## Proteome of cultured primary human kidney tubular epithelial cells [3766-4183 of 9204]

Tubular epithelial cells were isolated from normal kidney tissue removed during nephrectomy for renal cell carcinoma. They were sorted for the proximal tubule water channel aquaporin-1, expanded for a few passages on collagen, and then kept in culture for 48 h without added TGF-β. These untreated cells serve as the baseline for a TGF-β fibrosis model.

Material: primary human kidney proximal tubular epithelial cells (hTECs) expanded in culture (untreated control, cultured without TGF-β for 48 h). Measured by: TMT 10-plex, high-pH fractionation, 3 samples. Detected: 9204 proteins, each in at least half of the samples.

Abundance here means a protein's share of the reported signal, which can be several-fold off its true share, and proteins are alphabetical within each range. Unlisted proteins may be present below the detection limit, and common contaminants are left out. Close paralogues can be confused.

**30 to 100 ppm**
gene_name	protein_id
AAMP	C9JG97
ABCB7	O75027
ABHD11	Q8NFV4
ACTBL2	Q562R1
ACTR1B	P42025
AGA	P20933
AGO3	Q9H9G7
AKAP1	Q92667
ALDH3A2	P51648
ALF	Q53S48
ALKBH5	Q6P6C2
AMDHD2	Q9Y303
ANAPC5	Q9UJX4
ANAPC7	Q9UJX3
ANLN	Q9NQW6
ANTXR2	J3KPY9
AP1G2	O75843
APIP	Q96GX9
APLP2	Q06481
ARHGAP10	A1A4S6
ARHGAP22	Q7Z5H3
ARID4B	Q4LE39
ARMCX2	Q7L311
AS3MT	Q9HBK9
ATE1	O95260
ATP10D	Q9P241
ATP5F1D	P30049
ATP5F1E	P56381
ATP5MJ	P56378
ATP6AP2	O75787
ATP6V1F	Q16864
AVEN	Q9NQS1
BABAM2	Q9NXR7
BAZ2A	J3KPG5
BCL9L	Q86UU0
BDH1	Q02338
BIN3	Q9NQY0
BMP2K	Q9NSY1
BNIP2	J3KN59
BRD2	H0Y6K2
BRD8	H7C127
C16orf58	H3BSM7
C2orf43	B5MDU6
C2orf49	Q9BVC5
CASC3	O15234
CASKIN2	Q8WXE0
CASP3	P42574
CBFB	Q13951
CBR3	O75828
CCDC12	Q8WUD4
CCNC	E5RI39
CDC40	O60508
CDIPT	B3KY94
CDK1	P06493
CDK16	Q00536
CDKAL1	Q5VV42
CERS5	Q8N5B7
CETN2	P41208
CFDP1	Q9UEE9
CHMP6	Q96FZ7
CHTOP	Q9Y3Y2
CIC	I3L2J0
CISD1	Q9NZ45
CLCN3	P51790
CLDN11	O75508
CLMN	Q96JQ2
CLSTN1	O94985
COA7	Q96BR5
COL8A1	P27658
CRBN	Q96SW2
CRYM	Q14894
CTCF	P49711
CTDP1	Q9Y5B0
CTH	P32929
CUTA	O60888
CWC27	Q6UX04
CYBRD1	Q53TN4
DAPK1	P53355
DBR1	Q9UK59
DCAF1	Q9Y4B6
DCAF6	Q58WW2
DCP1A	Q9NPI6
DCP1B	Q8IZD4
DCPS	Q96C86
DCTD	P32321
DCTPP1	Q9H773
DDX47	Q9H0S4
DHX37	Q8IY37
DNAJB14	Q8TBM8
DNAJC19	Q96DA6
DNASE2	O00115
DNPH1	O43598
DPCD	Q9BVM2
DPY19L1	Q2PZI1
DUS2	Q9NX74
DUSP23	Q9BVJ7
DVL2	O14641
DYM	Q7RTS9
EEF2K	O00418
EIF2B5	E9PC74
EIF4ENIF1	Q9NRA8
ENOPH1	Q9UHY7
EPN2	F6PQP6
ERG28	Q9UKR5
EXOSC2	Q13868
EXOSC7	Q15024
EXOSC9	Q06265
EXT2	Q93063
FARP2	O94887
FBXO7	Q9Y3I1
FBXW11	Q9UKB1
FHL3	Q13643
FMNL1	O95466
FRMD4A	Q9P2Q2
FRMD8	Q9BZ67
GALNT10	Q86SR1
GALNT4	Q8N4A0
GAN	Q9H2C0
GAS6	Q14393
GGA2	Q9UJY4
GGPS1	O95749
GGT5	P36269
GLIPR2	Q9H4G4
GLT8D1	Q68CQ7
GNA12	Q03113
GPATCH4	Q5T3I0
GPSM1	Q86YR5
GTF2B	Q00403
GTF2H2C	Q6P1K8
GUF1	Q8N442
H1-2	P16403
H1-4	P10412
H3-7	Q5TEC6
HDGFL3	Q9Y3E1
HDHD2	Q9H0R4
HDHD5	Q9BXW7
HEATR3	Q7Z4Q2
HEATR6	Q6AI08
HEXIM1	O94992
HGH1	Q9BTY7
HLA-E	P13747
HLCS	P50747
HMBS	P08397
HS1BP3	Q53T59
IDUA	P35475
IGBP1	P78318
IGSF3	O75054
IL32	C6GKH1
IL6ST	P40189
IMPACT	Q9P2X3
INPP1	P49441
INTS2	J3KMZ7
INTS3	Q68E01
INTS9	Q9NV88
IPO13	O94829
IQGAP3	Q86VI3
IQSEC1	Q6DN90
IRAK4	Q9NWZ3
IRF2BP2	Q7Z5L9
ITGA6	P23229
IWS1	Q96ST2
JPT1	Q9UK76
KCTD10	Q9H3F6
KDELR2	P33947
KGD4	P82909
KIAA1671	Q9BY89
KIF16B	Q96L93
KIFC3	F5H3M2
KIN	O60870
KLHL9	Q9P2J3
LAMTOR5	O43504
LENG8	Q96PV6
LGMN	Q99538
LIPA	P38571
LMF2	Q9BU23
LSM4	V9GZ56
LSM7	Q9UK45
LSR	Q86X29
LUC7L	Q9NQ29
MAGI1	Q96QZ7
MAP3K2	Q9Y2U5
MAP3K20	Q9NYL2
MAP3K7	O43318
MAP4K3	Q8IVH8
MAPKAPK3	Q16644
ME3	E9PMB9
MED16	Q9Y2X0
MED17	Q9NVC6
MED23	Q9ULK4
METAP2	F8VQZ7
METTL3	Q86U44
MFF	Q9GZY8
MGAT2	Q10469
MGST1	P10620
MISP	Q8IVT2
MKRN2	Q9H000
MLYCD	O95822
MOB2	A0A087WVS8
MORC2	Q9Y6X9
MORF4L2	Q15014
MPHOSPH8	Q99549
MRI1	Q9BV20
MRPL53	Q96EL3
MRPL9	Q9BYD2
MRPS17	Q9Y2R5
MRPS18B	Q9Y676
MRPS28	Q9Y2Q9
MSRA	Q9UJ68
MT-ATP8	P03928
MTMR9	Q96QG7
MUC1	P15941
MYL6B	P14649
MYO5C	Q9NQX4
NAA30	Q147X3
NBEA	Q5T321
NBN	O60934
NDEL1	Q9GZM8
NDUFA12	Q9UI09
NDUFA13	Q9P0J0
NDUFA7	O95182
NDUFAF7	Q7L592
NDUFB9	Q9Y6M9
NDUFC2	O95298
NEPRO	Q6NW34
NEU1	Q99519
NFU1	Q9UMS0
NGDN	Q8NEJ9
NGLY1	Q96IV0
NME2P1	O60361
NME3	Q13232
NOCT	Q9UK39
NOM1	Q5C9Z4
NRK	Q7Z2Y5
NSA2	O95478
NSUN4	Q96CB9
NSUN5	Q96P11
NUDT12	Q9BQG2
NUP43	Q8NFH3
NVL	O15381
OAS2	P29728
ORC5	O43913
OSBPL1A	Q9BXW6
OSBPL2	Q9H1P3
OXSM	Q9NWU1
PAK1	Q13153
PAK4	O96013
PALM	O75781
PARG	Q86W56
PARP10	E9PK67
PARP12	Q9H0J9
PAXX	Q9BUH6
PCF11	O94913
PDE5A	O76074
PDK3	Q15120
PFKFB3	Q5VX20
PGK2	P07205
PHAX	Q9H814
PHF14	O94880
PHF6	Q8IWS0
PHKA1	P46020
PIK3CB	P42338
PIN4	Q9Y237
PINX1	Q96BK5
PKD2	Q13563
PLCD3	Q8N3E9
PLD3	Q8IV08
PLPP1	O14494
PMS1	P54277
PNKP	Q96T60
PNPLA8	Q9NP80
POLD1	M0R2B7
POLG	P54098
POLR1C	O15160
POLR1E	Q9GZS1
POLR2H	C9JLU1
POLR3B	Q9NW08
POLRMT	O00411
PPP1R8	Q12972
PPP2R1B	P30154
PPP2R3A	Q06190
PRICKLE2	Q7Z3G6
PRKAA2	P54646
PRMT3	O60678
PROM1	O43490
PRORP	O15091
PRPSAP1	Q14558
PSME3IP1	Q9GZU8
PSMG1	O95456
PTGR2	Q8N8N7
PTK2B	Q14289
PTP4A2	Q12974
PTPN2	P17706
PTPN6	P29350
PTRH2	J3KQ48
PUS7	Q96PZ0
PYCR3	Q53H96
QSOX1	O00391
QTRT1	Q9BXR0
RAB22A	Q9UL26
RAB29	O14966
RAB5A	P20339
RABGGTB	P53611
RABL3	Q5HYI8
RAD23A	P54725
RALB	P11234
RBBP5	Q15291
RBBP9	O75884
RBM5	P52756
RBMS2	Q15434
RFC2	P35250
RINT1	Q6NUQ1
RIOK2	Q9BVS4
RNF14	Q9UBS8
RPA2	P15927
RPRD2	Q5VT52
RRP15	Q9Y3B9
RRP7A	Q9Y3A4
SARM1	Q6SZW1
SCAF1	Q9H7N4
SCAMP1	O15126
SCAMP2	O15127
SCARF2	A0A096LNX8
SCFD2	Q8WU76
SDF2L1	Q9HCN8
SEC14L1	Q92503
SEPT5	G3XAH0
SERINC1	Q9NRX5
SERINC3	Q13530
SETD1A	O15047
SFSWAP	Q12872
SGPP1	Q9BX95
SGTB	Q96EQ0
SH2D4A	Q9H788
SH3BP1	Q9Y3L3
SHFL	Q9NUL5
SIRT2	Q8IXJ6
SLC12A9	Q9BXP2
SLC17A5	Q9NRA2
SLC20A1	Q8WUM9
SLC20A2	Q08357
SLC25A4	P12235
SLC30A1	Q9Y6M5
SLC38A1	Q9H2H9
SLC44A1	Q8WWI5
SLC7A5	Q01650
SMARCA2	P51531
SMARCAD1	Q9H4L7
SMARCB1	Q12824
SMARCD1	Q96GM5
SMC5	Q8IY18
SMYD5	Q6GMV2
SNX25	Q9H3E2
SNX29	Q8TEQ0
SNX7	Q9UNH6
SPAG1	Q07617
SPTY2D1	Q68D10
SRCAP	Q6ZRS2
SSH1	Q8WYL5
SSU72	Q9NP77
STRN4	Q9NRL3
STX3	F8W9Y0
STX4	Q12846
STXBP5	Q5T5C0
SUOX	P51687
TBC1D17	Q9HA65
TBCK	Q8TEA7
TCEAL4	Q96EI5
TDRD3	Q9H7E2
TECPR2	O15040
THNSL1	Q8IYQ7
THOC3	Q96J01
THY1	E9PNQ8
TIMM21	Q9BVV7
TLE1	Q04724
TMEM131	Q92545
TMEM237	Q96Q45
TNFSF4	P23510
TNPO2	O14787
TOR1B	O14657
TRA2A	Q13595
TRAFD1	O14545
TRAPPC1	Q9Y5R8
TRIM2	Q9C040
TRIM38	O00635
TSPAN6	O43657
TSPYL5	Q86VY4
TTC21B	Q7Z4L5
TTC38	Q5R3I4
TUBB2A	Q13885
TUBGCP3	Q96CW5
TXLNG	Q9NUQ3
UBE2E2	Q96LR5
UBE2J1	Q9Y385
UBE2L6	O14933
UCKL1	Q9NWZ5
UEVLD	Q8IX04
URGCP	Q8TCY9
UTP18	Q9Y5J1
UXS1	Q8NBZ7
VARS2	Q5ST30
VCAM1	P19320
VPS13D	Q5THJ4
VRK1	Q99986
WDR19	Q8NEZ3
WDR37	Q9Y2I8
WDR41	Q9HAD4
WTAP	Q15007
XIAP	P98170
XPNPEP3	Q9NQH7
XPO6	Q96QU8
YBX3	P16989
YIPF3	Q9GZM5
ZC3H4	Q9UPT8
ZC3HC1	Q86WB0
ZCCHC8	Q6NZY4
ZFC3H1	O60293
ZNF512	Q96ME7
ZSCAN18	Q8TBC5